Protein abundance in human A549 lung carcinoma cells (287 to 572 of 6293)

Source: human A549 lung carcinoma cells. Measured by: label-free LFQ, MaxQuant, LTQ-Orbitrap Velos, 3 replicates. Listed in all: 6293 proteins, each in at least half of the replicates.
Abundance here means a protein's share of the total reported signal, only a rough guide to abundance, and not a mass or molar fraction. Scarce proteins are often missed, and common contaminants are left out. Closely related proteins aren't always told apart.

| Rank | Gene name | Abundance (%) |
| --- | --- | --- |
| 287 | CALM | 0.074 |
| 288 | ITGB1 | 0.074 |
| 289 | NARS1 | 0.074 |
| 290 | ALDH3A1 | 0.073 |
| 291 | USP7 | 0.073 |
| 292 | RPS3A | 0.073 |
| 293 | PSAP | 0.072 |
| 294 | C1QBP | 0.072 |
| 295 | DDX1 | 0.072 |
| 296 | HSD17B10 | 0.072 |
| 297 | ACACA | 0.072 |
| 298 | LRRC59 | 0.071 |
| 299 | G3BP1 | 0.071 |
| 300 | IMMT | 0.071 |
| 301 | CKAP5 | 0.07 |
| 302 | ATP6V1A | 0.07 |
| 303 | UQCRC1 | 0.07 |
| 304 | RPLP2 | 0.07 |
| 305 | CHD4 | 0.07 |
| 306 | RPS6 | 0.07 |
| 307 | TTLL12 | 0.07 |
| 308 | UBR4 | 0.07 |
| 309 | HYOU1 | 0.069 |
| 310 | NASP | 0.069 |
| 311 | IDH1 | 0.069 |
| 312 | EIF4G1 | 0.069 |
| 313 | RAB7A | 0.069 |
| 314 | LASP1 | 0.069 |
| 315 | GARS | 0.069 |
| 316 | GART | 0.069 |
| 317 | TAGLN2 | 0.068 |
| 318 | FSCN1 | 0.068 |
| 319 | COPB2 | 0.068 |
| 320 | TMPO | 0.068 |
| 321 | GOT2 | 0.068 |
| 322 | COMT | 0.068 |
| 323 | CAPN2 | 0.067 |
| 324 | AP2B1 | 0.067 |
| 325 | CBX3 | 0.067 |
| 326 | HDLBP | 0.067 |
| 327 | ESYT1 | 0.067 |
| 328 | EIF2S1 | 0.067 |
| 329 | RSL1D1 | 0.067 |
| 330 | HSPE1 | 0.067 |
| 331 | DLD | 0.067 |
| 332 | SSRP1 | 0.067 |
| 333 | STT3A | 0.067 |
| 334 | NOP58 | 0.067 |
| 335 | PUF60 | 0.066 |
| 336 | ETF1 | 0.066 |
| 337 | GSR | 0.066 |
| 338 | CALU | 0.066 |
| 339 | RNH1 | 0.066 |
| 340 | MAP4 | 0.066 |
| 341 | TOP2B | 0.066 |
| 342 | SPR | 0.065 |
| 343 | CPS1 | 0.065 |
| 344 | DDX17 | 0.065 |
| 345 | DBI | 0.065 |
| 346 | HNRNPUL2 | 0.065 |
| 347 | VPS35 | 0.065 |
| 348 | CBX5 | 0.065 |
| 349 | PSMA4 | 0.065 |
| 350 | CDK1 | 0.065 |
| 351 | RCN1 | 0.065 |
| 352 | ACTR2 | 0.065 |
| 353 | SF3B2 | 0.064 |
| 354 | PSMC3 | 0.064 |
| 355 | PSMD3 | 0.064 |
| 356 | BCAP31 | 0.064 |
| 357 | CCT6A | 0.064 |
| 358 | UPF1 | 0.063 |
| 359 | FABP5 | 0.063 |
| 360 | MYH10 | 0.063 |
| 361 | PRKCSH | 0.063 |
| 362 | MACF1 | 0.063 |
| 363 | S100A10 | 0.063 |
| 364 | RPL17 | 0.062 |
| 365 | CTPS1 | 0.062 |
| 366 | AIFM1 | 0.062 |
| 367 | NAPA | 0.062 |
| 368 | EIF3L | 0.062 |
| 369 | MVP | 0.062 |
| 370 | OGDH | 0.062 |
| 371 | HNRNPD | 0.061 |
| 372 | COX4I1 | 0.061 |
| 373 | ACAT1 | 0.061 |
| 374 | MYBBP1A | 0.061 |
| 375 | CAPNS1 | 0.061 |
| 376 | NUDT5 | 0.061 |
| 377 | KARS1 | 0.061 |
| 378 | RPLP0/RPLP0P6 | 0.061 |
| 379 | COPG1 | 0.06 |
| 380 | HSD17B4 | 0.06 |
| 381 | SMC2 | 0.06 |
| 382 | PDXK | 0.059 |
| 383 | TFRC | 0.059 |
| 384 | S100A11 | 0.059 |
| 385 | RAP1B/RAP1BL | 0.059 |
| 386 | CTNND1 | 0.059 |
| 387 | SSBP1 | 0.059 |
| 388 | PSMC5 | 0.059 |
| 389 | ATP1A1 | 0.059 |
| 390 | H2BC21 | 0.059 |
| 391 | PAICS | 0.059 |
| 392 | NPEPPS | 0.058 |
| 393 | NAA15 | 0.058 |
| 394 | PRDX6 | 0.058 |
| 395 | MC1R | 0.058 |
| 396 | MYO1C | 0.058 |
| 397 | MSH6 | 0.058 |
| 398 | ILF2 | 0.058 |
| 399 | PRPF19 | 0.057 |
| 400 | POR | 0.057 |
| 401 | RPL13A | 0.057 |
| 402 | PTPA | 0.057 |
| 403 | CTNNA1 | 0.056 |
| 404 | PSMD12 | 0.056 |
| 405 | IARS2 | 0.056 |
| 406 | RNF213 | 0.056 |
| 407 | AGPS | 0.056 |
| 408 | BUB3 | 0.056 |
| 409 | TOMM40 | 0.056 |
| 410 | RPL23A | 0.056 |
| 411 | ACADVL | 0.056 |
| 412 | CSNK2A2 | 0.056 |
| 413 | MCM4 | 0.056 |
| 414 | GLRX3 | 0.055 |
| 415 | HUWE1 | 0.055 |
| 416 | LAP3 | 0.055 |
| 417 | EIF6 | 0.055 |
| 418 | SET | 0.055 |
| 419 | YWHAB | 0.055 |
| 420 | PCBP2 | 0.055 |
| 421 | IMPDH2 | 0.055 |
| 422 | PSMC4 | 0.054 |
| 423 | JUP | 0.054 |
| 424 | MT-CO2 | 0.054 |
| 425 | GLS | 0.053 |
| 426 | TXNDC5 | 0.053 |
| 427 | RPL27A | 0.053 |
| 428 | MKI67 | 0.053 |
| 429 | TBCA | 0.053 |
| 430 | NAMPT | 0.053 |
| 431 | ABCF2 | 0.053 |
| 432 | HADHA | 0.053 |
| 433 | RBM14 | 0.052 |
| 434 | ETFA | 0.052 |
| 435 | RTN4 | 0.052 |
| 436 | CSRP1 | 0.052 |
| 437 | HINT1 | 0.052 |
| 438 | XRN2 | 0.052 |
| 439 | RPL10A | 0.052 |
| 440 | NAT10 | 0.052 |
| 441 | ABCC1 | 0.051 |
| 442 | PSMD1 | 0.051 |
| 443 | VARS1 | 0.051 |
| 444 | RPL13 | 0.051 |
| 445 | FEN1 | 0.051 |
| 446 | APMAP | 0.051 |
| 447 | AP2A1 | 0.051 |
| 448 | WDR3 | 0.051 |
| 449 | TMOD3 | 0.05 |
| 450 | SLC1A5 | 0.05 |
| 451 | IGF2BP1 | 0.05 |
| 452 | CBR1 | 0.05 |
| 453 | HARS1 | 0.05 |
| 454 | PFAS | 0.05 |
| 455 | TUBB2A | 0.05 |
| 456 | PSME1 | 0.05 |
| 457 | SDHA | 0.05 |
| 458 | RANBP1 | 0.05 |
| 459 | SAFB | 0.05 |
| 460 | FARSB | 0.05 |
| 461 | ACO2 | 0.049 |
| 462 | ASPH | 0.049 |
| 463 | PSMD13 | 0.049 |
| 464 | WDR75 | 0.049 |
| 465 | GTF2I | 0.049 |
| 466 | HDAC1 | 0.049 |
| 467 | COPE | 0.049 |
| 468 | RPS16 | 0.049 |
| 469 | HADHB | 0.049 |
| 470 | RPS11 | 0.049 |
| 471 | MCM3 | 0.049 |
| 472 | TECR | 0.049 |
| 473 | SEPTIN2 | 0.049 |
| 474 | ANXA3 | 0.048 |
| 475 | SNRNP70 | 0.048 |
| 476 | NDUFS3 | 0.048 |
| 477 | RBM4 | 0.048 |
| 478 | RPS13 | 0.048 |
| 479 | SMC1A | 0.048 |
| 480 | RPS24 | 0.048 |
| 481 | PSME3 | 0.048 |
| 482 | RECQL | 0.048 |
| 483 | RBM12 | 0.048 |
| 484 | RUVBL2 | 0.048 |
| 485 | STAT1 | 0.048 |
| 486 | PRMT5 | 0.048 |
| 487 | RTCB | 0.048 |
| 488 | HNRNPAB | 0.048 |
| 489 | ANXA11 | 0.048 |
| 490 | IDE | 0.048 |
| 491 | KPNA2 | 0.048 |
| 492 | PSAT1 | 0.047 |
| 493 | CPNE3 | 0.047 |
| 494 | EIF3F | 0.047 |
| 495 | VPS26A | 0.047 |
| 496 | SRP72 | 0.047 |
| 497 | FADS2 | 0.047 |
| 498 | PCBP1 | 0.047 |
| 499 | GFPT1 | 0.047 |
| 500 | RPA1 | 0.047 |
| 501 | ACIN1 | 0.047 |
| 502 | GSS | 0.047 |
| 503 | LARS1 | 0.047 |
| 504 | PEBP1 | 0.047 |
| 505 | PYGL | 0.047 |
| 506 | DNMT1 | 0.047 |
| 507 | EIF5B | 0.046 |
| 508 | SMARCA5 | 0.046 |
| 509 | BAZ1B | 0.046 |
| 510 | PSMC2 | 0.046 |
| 511 | NUP93 | 0.046 |
| 512 | PSMC1 | 0.046 |
| 513 | OAT | 0.046 |
| 514 | YWHAH | 0.046 |
| 515 | DNAJA1 | 0.046 |
| 516 | GOLGB1 | 0.045 |
| 517 | CAP1 | 0.045 |
| 518 | EIF3C/EIF3CL | 0.045 |
| 519 | FUS | 0.045 |
| 520 | CYC1 | 0.045 |
| 521 | ALDH2 | 0.045 |
| 522 | CKAP4 | 0.045 |
| 523 | RPL8 | 0.045 |
| 524 | IGF2R | 0.045 |
| 525 | AIMP1 | 0.045 |
| 526 | CCT7 | 0.045 |
| 527 | SMC3 | 0.045 |
| 528 | MARS1 | 0.044 |
| 529 | CRNKL1 | 0.044 |
| 530 | DKC1 | 0.044 |
| 531 | YARS1 | 0.044 |
| 532 | CSDE1 | 0.044 |
| 533 | RPL24 | 0.044 |
| 534 | STRAP | 0.044 |
| 535 | ARHGAP1 | 0.044 |
| 536 | U2AF2 | 0.043 |
| 537 | PTGES3 | 0.043 |
| 538 | GSPT1 | 0.043 |
| 539 | BLVRB | 0.043 |
| 540 | CALD1 | 0.043 |
| 541 | CNDP2 | 0.043 |
| 542 | SOD1 | 0.043 |
| 543 | RANBP2 | 0.043 |
| 544 | EIF5 | 0.043 |
| 545 | PTPN1 | 0.042 |
| 546 | VDAC3 | 0.042 |
| 547 | ADH5 | 0.042 |
| 548 | UBE2L3 | 0.042 |
| 549 | USP9X | 0.042 |
| 550 | MYL12B/MYL12A | 0.042 |
| 551 | GNPDA1 | 0.042 |
| 552 | RRBP1 | 0.042 |
| 553 | PRDX4 | 0.042 |
| 554 | UBTF | 0.042 |
| 555 | UQCRC2 | 0.042 |
| 556 | EIF3E | 0.042 |
| 557 | MCM2 | 0.041 |
| 558 | SUB1 | 0.041 |
| 559 | GSTO1 | 0.041 |
| 560 | EIF3D | 0.041 |
| 561 | RPL12 | 0.041 |
| 562 | PPM1G | 0.041 |
| 563 | KIF5B | 0.041 |
| 564 | GLG1 | 0.041 |
| 565 | RRM1 | 0.041 |
| 566 | RPL18 | 0.041 |
| 567 | NCAPD2 | 0.041 |
| 568 | NUP210 | 0.041 |
| 569 | SUPT5H | 0.041 |
| 570 | ECHS1 | 0.041 |
| 571 | UTP20 | 0.041 |
| 572 | LMAN2 | 0.041 |